== PK Pyridoxal kinase, Arabidopsis thaliana ==

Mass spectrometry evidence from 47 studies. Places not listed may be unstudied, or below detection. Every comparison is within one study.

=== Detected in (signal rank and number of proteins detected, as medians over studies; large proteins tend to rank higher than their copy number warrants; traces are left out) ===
- leaf epidermis — rank 860 of 3700 (1 study)
- leaf epidermis (Arabidopsis thaliana with Fusarium graminearum) — rank 1100 of 3600 (1 study)
- whole plant — rank 1200 of 4600 (5 studies, 930 to 1500)
- rosette — rank 1300 of 3800 (3 studies, 1100 to 1500)
- leaf — rank 1300 of 2900 (8 studies, middle half 1000 to 1600)
- seedling — rank 1700 of 4300 (15 studies, middle half 1500 to 2100)
- seed — rank 2400 of 7800 (1 study)
- seedling (Arabidopsis thaliana with Actinacidiphila cocklensis) — rank 1400 of 2400 (1 study)
- embryo — rank 1200 of 1900 (1 study)
- seedling (Arabidopsis thaliana with Actinacidiphila bryophytorum) — rank 1400 of 2400 (1 study)
- root — rank 2300 of 5700 (6 studies, 1500 to 2900)
- shoot — rank 2100 of 4400 (5 studies, 1500 to 2900)
- cell suspension culture — rank 2500 of 4800 (1 study)
- cultured cells — rank 2200 of 3500 (3 studies, 1300 to 2800)

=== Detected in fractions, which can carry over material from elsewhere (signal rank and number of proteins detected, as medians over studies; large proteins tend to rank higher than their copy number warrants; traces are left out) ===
- leaf apoplast, apoplastic fluid — rank 380 of 1800 (1 study)
- leaf apoplast, apoplastic fluid (Arabidopsis thaliana with Albugo laibachii) — rank 470 of 2000 (1 study)
- leaf apoplast, apoplastic fluid (Arabidopsis thaliana with Albugo candida) — rank 550 of 2000 (1 study)
- hypocotyl, cytosol — rank 750 of 2900 (1 study)
- cell suspension culture, soluble fraction — rank 1200 of 6000 (1 study)

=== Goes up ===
- seeds of Arabidopsis thaliana accession Cvi-0 | imbibed (48 h) vs after-ripened seeds, monosomal fraction | 1.9× (n=3)
- whole seedlings of Arabidopsis thaliana Col-0 grown 3 days in the dark | 48 h white light vs 0 h (etiolated) | 1.7× (n=3)
- whole seedlings of Arabidopsis thaliana Col-0 grown 3 days in the dark | 72 h white light vs 0 h (etiolated) | 2× (n=3)
- whole seedlings of Arabidopsis thaliana Col-0 grown 3 days in the dark | 96 h white light vs 0 h (etiolated) | 1.9× (n=3)

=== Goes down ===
- seedlings of Arabidopsis thaliana Col-0 | 150 mM NaCl for 2 days vs untreated, in Col-0 | 1.8× (n=3)
- 6-day-old Arabidopsis thaliana Col-0 seedlings | lincomycin vs untreated, in Col-0 | 1.8× (n=3)